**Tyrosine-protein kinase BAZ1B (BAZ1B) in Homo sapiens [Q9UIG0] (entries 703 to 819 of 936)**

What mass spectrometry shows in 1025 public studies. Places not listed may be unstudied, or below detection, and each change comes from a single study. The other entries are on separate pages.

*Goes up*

• oxaliplatin vs untreated, both with OGT knockdown [human SW620 colorectal cancer cells]: 2.2-fold (n=3)
• DON vs untreated [human U1 promonocytic cells latently infected with HIV-1]: 1.5-fold (n=3)
• TNF plus Smac mimetic plus IDN-6556 (7 h) vs untreated [culture supernatant of human U937 cells]: quantified only in necroptosis 7h (n=4)
• DON vs untreated [human U937 promonocytic cells]: 1.6-fold (n=3)
• DON plus prostratin vs untreated [human U937 promonocytic cells]: 1.6-fold (n=3)

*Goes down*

• 6 Gy irradiation (48 h) vs untreated, in PBRM1 knockout cells [human 1BR3-hTERT immortalized fibroblasts]: 1.8-fold (n=2)
• 22Rv1 prostate cancer cells vs benign RWPE-1 cells, both in MEM [human 22Rv1 prostate cancer cells vs human RWPE-1 benign prostate epithelial cells]: 2.4-fold (n=3)
• vemurafenib (24 h) vs untreated [human A375 melanoma cells]: 1.6-fold (n=3)
• bleomycin (60 ug/mL, 72 h) vs DMSO control [human A549 lung adenocarcinoma cells]: 1.8-fold (n=5)
• 4 Gy ionizing radiation vs unirradiated, both control siRNA [human A549 lung carcinoma cells]: 1.5-fold (n=3)
• EBV infection (7 days) vs uninfected [primary B cells isolated from human peripheral blood and cultured]: 1.3-fold (n=3)
• EBV infection (14 days) vs uninfected [primary B cells isolated from human peripheral blood and cultured]: 1.4-fold (n=3)
• EBV infection (28 days) vs uninfected [primary B cells isolated from human peripheral blood and cultured]: 1.5-fold (n=3)
• day 70 vs day 0 of differentiation [human cerebral organoids derived from stem cells]: 1.4-fold (n=4)
• day 120 vs day 0 of differentiation [human cerebral organoids derived from stem cells]: 1.4-fold (n=4)
• cortical organoids (IDMA medium) vs undifferentiated iPSCs [10-week cortical organoids differentiated from human induced pluripotent stem cells vs human induced pluripotent stem cells (UCLiOO017-A-1 line)]: 2-fold (n=3)
• cortical organoids (BrainPhys medium) vs undifferentiated iPSCs [10-week cortical organoids differentiated from human induced pluripotent stem cells vs human induced pluripotent stem cells (UCLiOO017-A-1 line)]: 3.2-fold (n=3)
• LIN28B siRNA vs non-targeting control siRNA [human Daoy medulloblastoma cells]: 1.5-fold (n=3)
• 60 days of differentiation vs undifferentiated stem cells [human neocortex-derived neuroepithelial stem cell cultures]: 1.7-fold (n=3)
• 120 days of differentiation vs undifferentiated stem cells [human neocortex-derived neuroepithelial stem cell cultures]: 1.7-fold (n=2)
• menadione vs untreated [human DU145 prostate cancer cells]: 2-fold (n=4)
• embryoid body differentiation vs undifferentiated stem cells [embryoid bodies differentiated from human HS980 embryonic stem cells vs human HS980 embryonic stem cells]: 1.3-fold (n=3)
• HSV-1 infection 48 h vs 0 h [human gingival fibroblasts cultured in vitro]: 1.9-fold (n=3)
• 5 µM FRB56 vs untreated [patient-derived GNS166 glioma stem cells cultured as adherent neural stem cell cultures]: 1.6-fold (n=4)
• Httex1 72Q vs Httex1 16Q [urea-soluble insoluble fraction of human HEK293 cells transfected with huntingtin exon 1 constructs]: 2-fold (n=3)
• cysteine-free medium vs complete medium (24 h) [human HEK293T cells]: 1.8-fold (n=4)
• LYSET knockout vs wild type [lysosomes purified from human HEK293T cells]: 2.8-fold (n=3)
• miR-940 overexpression vs control pre-miR transfection [human HT-1080 fibrosarcoma cells]: 7-fold (n=4)
• PHD2 and GSTP1 double knockout vs control [human HT29 colorectal cancer cells]: 2-fold (n=3)
• ionizing radiation-induced senescence vs proliferating cells [human hTERT RPE-1 retinal pigment epithelial cells]: 5.6-fold (n=4)
• replicative senescent vs proliferative [NP-40-insoluble fraction of human IMR90 lung fibroblasts]: 1.7-fold (n=4)
• replicative senescent vs proliferative, both ATP-supplemented [NP-40-insoluble fraction of human IMR90 lung fibroblasts]: 1.8-fold (n=4)
• replicative senescent vs proliferative [total lysate of human IMR90 lung fibroblasts]: 1.5-fold (n=4)
• Inflachromene (5 days) vs untreated [proliferative early-passage human IMR90 lung fibroblasts]: 2.7-fold (n=3)
• serum starvation (0.01% FBS, 1 day) vs complete medium [proliferative early-passage human IMR90 lung fibroblasts]: 1.8-fold (n=3)
• replicative senescence vs proliferative cells [human IMR90 lung fibroblasts]: 1.7-fold (n=4)
• induced hepatocytes vs iPSCs, both control [induced hepatocytes differentiated from human iPSCs in culture vs human induced pluripotent stem cells]: quantified only in iPSC control (n=5)
• day 2 vs day 0 of neuronal differentiation [H9 human embryonic stem cells differentiating into induced neurons by NGN2 induction]: 1.3-fold (n=2)
• day 4 vs day 0 of neuronal differentiation [H9 human embryonic stem cells differentiating into induced neurons by NGN2 induction]: 1.4-fold (n=2)
• day 6 vs day 0 of neuronal differentiation [H9 human embryonic stem cells differentiating into induced neurons by NGN2 induction]: 1.3-fold (n=2)
• day 60 vs day 5 of maturation, cTnC D65A mutant [human iPSC-derived cardiomyocytes]: 4.4-fold (n=3)
• iPSC-derived endothelial cells (day 21) vs undifferentiated iPSCs [human iPSC-derived endothelial cells vs human induced pluripotent stem cells]: 5-fold (n=3)
• day 17 of differentiation vs day 0 [human induced pluripotent stem cells differentiated into keratinocytes in culture]: 1.8-fold (n=5)
• heat shock (0 h recovery) vs mock shock [NP-40-soluble proteins of human K562 cells]: 1.4-fold (n=3)
• MYLIP knockdown vs non-targeting control [lysosomes isolated by Lyso-IP from human K562 CRISPRi cells (total lysosomal extract)]: 1.7-fold (n=3)
• ATP6V1E1 knockdown vs non-targeting control [lysosomes isolated by Lyso-IP from human K562 CRISPRi cells (total lysosomal extract)]: 2.8-fold (n=3)
• differentiation day 2 (48 h) vs proliferating myoblasts (day -1) [immortalized human KM155C25 skeletal muscle satellite cells]: 1.3-fold (n=3)
• differentiation day 3 (72 h) vs proliferating myoblasts (day -1) [immortalized human KM155C25 skeletal muscle satellite cells]: 1.4-fold (n=3)
• differentiation day 4 (96 h) vs proliferating myoblasts (day -1) [immortalized human KM155C25 skeletal muscle satellite cells]: 1.4-fold (n=3)
• hepatocellular carcinoma vs intrahepatic cholangiocarcinoma on normal liver [fresh-frozen tumour tissue from patients with liver or bile duct cancers]: 4.8-fold (n=6)
• LNCaP prostate cancer cells vs benign RWPE-1 cells, both in MEM [human LNCaP prostate cancer cells vs human RWPE-1 benign prostate epithelial cells]: 3.5-fold (n=3)
• 10 nM R1881 vs ethanol vehicle [human LNCaP cells grown in charcoal-stripped serum medium]: 1.9-fold (n=3)
• day 15 of differentiation vs day 0, wild type [human LUHMES cells differentiated towards neurons in culture]: 1.6-fold (n=3)
• A-83-01 vs no inhibitor, both with TGFb [human LX2 hepatic stellate cells]: 1.6-fold (n=3)
• M1 macrophages vs monocytes [monocyte-derived myeloid cells from healthy human blood donors vs monocytes from healthy human blood donors]: 1.9-fold (n=3)
• FGF2 (24 h) vs control [human MCF-7 breast cancer cells]: 1.8-fold (n=3)
• palbociclib (7 days) vs DMSO, in serum-containing medium [human MDA-MB-231 breast cancer cells]: 2.6-fold (n=2)
• palbociclib (7 days) vs DMSO, serum-free medium for the last 24 h [human MDA-MB-231 breast cancer cells]: 2.4-fold (n=3)
• PMA vs untreated [human MO3.13 oligodendroglial cell line]: 1.6-fold (n=3)
• IGF1 supplementation vs none, day 5 of differentiation [primary human myotubes differentiated in culture from skeletal muscle myoblasts in serum-free medium]: 1.6-fold (n=4)
• IGF1 supplementation vs none, day 10 of differentiation [primary human myotubes differentiated in culture from skeletal muscle myoblasts in serum-free medium]: 1.9-fold (n=4)
• day 10 vs day 1 of differentiation, with IGF1 [primary human myotubes differentiated in culture from skeletal muscle myoblasts in serum-free medium]: 2.9-fold (n=4)
• DOT1L inhibitor plus EZH2 inhibitor vs DMSO [human OCI-Ly18 diffuse large B cell lymphoma cells]: 1.6-fold (n=4)
• MEK inhibitor (72 h) vs DMSO [human high-grade serous ovarian cancer cells]: 1.6-fold (n=3)
• RMC-7977 (168 h) vs DMSO [human PANC-1 pancreatic cancer cells]: 1.8-fold (n=3)
• day 59 duct-like organoids vs day 13 pancreatic progenitors [pancreatic cells differentiated in vitro from human embryonic stem cell line HUES8]: 1.7-fold (n=3)
• PC3 prostate cancer cells vs benign RWPE-1 cells, both in MEM [human PC3 prostate cancer cells vs human RWPE-1 benign prostate epithelial cells]: 2.3-fold (n=3)
• day 8 vs day 0 of neuronal induction, 2D culture [human ReNcell neural stem cells differentiated into neurons]: 1.7-fold (n=2)
• day 18 vs day 0 of neuronal induction, 2D culture [human ReNcell neural stem cells differentiated into neurons]: 2.3-fold (n=2)
• palbociclib 6 days vs 2 days [human RPE1 cells arrested in G1 with palbociclib]: 1.5-fold (n=3)
• palbociclib alone (enlarged) vs palbociclib plus Torin1 for 6 days [human RPE1 cells arrested in G1 with palbociclib]: 1.7-fold (n=3)
• enlarged cells vs contact-inhibited cells, both in palbociclib for 6 days [human RPE1 cells arrested in G1 with palbociclib]: 1.4-fold (n=3)
• 10 µM TBBPS vs DMSO (4 days) [in vitro differentiated human SGBS adipocytes]: 1.5-fold (n=4)
• FT671 vs DMSO, undifferentiated [human SH-SY5Y neuroblastoma cells]: 1.8-fold (n=3)
• differentiation for 10 days vs undifferentiated, wild type [human SH-SY5Y neuroblastoma cells]: 2.9-fold (n=3)
• PIK3R2 siRNA vs nonspecific siRNA [human SKOV3 ovarian cancer cells]: 1.8-fold (n=3)
• hypoxia vs normoxia, both at pH 6.4 [human SW1222 colorectal cancer cells]: 2-fold (n=3)
• acidic pH 6.4 vs pH 7.4, both in hypoxia [human SW1222 colorectal cancer cells]: 2.2-fold (n=3)
• SW620 vs SW480 cells [human SW620 colorectal adenocarcinoma cells vs human SW480 colorectal adenocarcinoma cells]: 1.4-fold (n=3)
• Nutlin-3a (24 h) vs DMSO, in RFX7 knock-out cells [human U2OS osteosarcoma cells]: 1.6-fold (n=10)
• TBXT-inhibiting DARPin D4 vs control DARPin E3_5, both with IGFBP3 knockout [human UM-Chor1 chordoma cells expressing Cas9]: 1.6-fold (n=3)
• etoposide-resistant WERI-ETOR vs parental WERI-RB1 [human WERI-RB1 retinoblastoma cells]: 2.1-fold (n=5)
• aging vs control [human WI-38 fibroblast cells]: 2.9-fold

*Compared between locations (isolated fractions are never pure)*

• late vs early endosomes, infected without amphotericin B [Homo sapiens A549 cells]: 2.1-fold higher (n=3)
• primary adipocytes vs stromal vascular fraction [Homo sapiens]: 6.9-fold lower (n=7)
• blood outgrowth endothelial cells vs umbilical vein endothelial cells, both untreated [Homo sapiens]: 1.8-fold lower (n=3)
• nucleus vs cytosol, resting cells [Homo sapiens CD4+ T cells]: 13-fold higher (n=3)
• isolated cerebral vessels vs bulk cortical tissue [cortical brain tissue of healthy adult humans]: 6-fold higher (n=4)
• nucleus vs cytoplasm in mock-infected cells [Homo sapiens cultured cells]: 270-fold higher (n=4)
• embryonic stem cells vs foreskin fibroblasts [Homo sapiens]: 1.7-fold higher (n=3)
• epithelium overlying fibroblastic foci vs IPF alveoli [laser-capture microdissected formalin-fixed lung tissue from humans]: 3-fold lower (n=11)
• fibroblastic foci vs IPF alveoli [laser-capture microdissected formalin-fixed lung tissue from humans]: 10-fold lower (n=12)
• fibroblasts vs iPSCs [Homo sapiens]: 1.4-fold lower (n=3)
• foreskin fibroblasts vs H9 embryonic stem cells [Homo sapiens]: 1.7-fold lower (n=3)
• foreskin fibroblasts vs HS980 embryonic stem cells [Homo sapiens]: 1.7-fold lower (n=3)
• immortalized HCMEC/D3 cells vs primary HBMVEC [Homo sapiens]: 1.6-fold higher (n=3)
• nuclear fraction vs cytoplasmic fraction [Homo sapiens HEK293F cells]: 24-fold higher (n=4)
• microsomes vs cell lysate [human HEK293T cells expressing cleavable epitope-tagged REEP5]: 1.5-fold higher (n=3)
• HepG2 cells vs PH5CH hepatocytes [Homo sapiens]: 1.8-fold lower (n=3)
• HLE cells vs PH5CH hepatocytes [Homo sapiens]: 1.9-fold lower (n=3)
• HUVECs vs iPSCs [Homo sapiens]: 6.4-fold lower (n=3)
• neurites vs somata, wild-type ZNF804A [Homo sapiens iPSC-derived cortical neurons]: 5.6-fold lower (n=5)
• KURAMOCHI vs OVSAHO cells [Homo sapiens]: 2-fold lower (n=6)
• CD44-negative GLAST-negative oligodendrocyte-like cells vs CD44-positive GLAST-positive astrocyte-like cells [sorted cells of the IDH1-mutant astrocytoma-derived line LGG275 after growth factor withdrawal]: 1.7-fold higher (n=3)
• liver sinusoidal endothelial cells vs hepatocytes [Homo sapiens]: 3.9-fold higher (n=3)
• MCF-7 vs HEK293 cells [Homo sapiens]: 1.8-fold lower (n=3)
• nucleus vs whole cell input [human neural stem cells]: 14-fold higher (n=4)
• nucleus vs cytosol [human neural stem cells]: 34-fold higher (n=4)
• RKO cells vs iPSCs [Homo sapiens]: 1.5-fold higher (n=3)
• RS4;11 B-ALL cells vs EBV B lymphoblastoid cells [Homo sapiens cell surface]: 2.3-fold higher (n=3)
• whole adipose tissue vs stromal vascular fraction [Homo sapiens]: 2.6-fold lower (n=7)

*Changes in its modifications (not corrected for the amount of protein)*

• K1089 ubiquitination (diGly remnant on lysine) (Q9UIG0): CCNF knockout vs wild type [human SH-SY5Y cells]: 1.9-fold lower (n=4)
• S1342 phosphorylation (Q9UIG0): CT45 siRNA vs control siRNA, untreated [human 59M ovarian cancer cells]: 3.8-fold lower (n=4)
• S1342 phosphorylation (Q9UIG0): 30 min anti-IgM stimulation vs unstimulated, both with DMSO solvent [human BL-2 Burkitt lymphoma cells]: 1.3-fold lower (n=2)
• S1342 phosphorylation (Q9UIG0): activation for 18 h vs unstimulated [human Jurkat T cells]: 1.6-fold higher (n=3)
• S1342 phosphorylation (Q9UIG0): 500 nM HSND80 (4 h) vs DMSO [human MDA-MB-231 breast cancer cells]: 1.6-fold higher (n=4)
• S1342 phosphorylation (Q9UIG0): cisplatin for 24 h vs untreated, V5-CT45 cells [human OVCAR5 ovarian cancer cells]: 2.1-fold lower (n=4)